## Uncharacterized protein (Tc00.1047053508045.70), Trypanosoma cruzi [Q4DIN9]

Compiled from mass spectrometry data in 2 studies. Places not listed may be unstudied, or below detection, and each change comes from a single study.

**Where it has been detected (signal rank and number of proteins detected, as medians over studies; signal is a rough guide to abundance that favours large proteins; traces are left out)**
* amastigotes [no. 380 of 4700 (1 study)]
* epimastigotes [no. 1100 of 7500 (1 study)]
* trypomastigotes [no. 790 of 3400 (1 study)]
* cultured cells [no. 1100 of 1900 (1 study)]